# Proline dehydrogenase (prodhb), Danio rerio

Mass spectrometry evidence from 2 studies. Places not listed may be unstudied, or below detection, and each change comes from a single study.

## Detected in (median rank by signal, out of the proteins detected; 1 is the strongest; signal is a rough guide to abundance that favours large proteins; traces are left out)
* sperm	rank 480 of 4700 (1 study)
* ventricle	rank 850 of 5000 (1 study)
* atrium	rank 1800 of 5300 (1 study)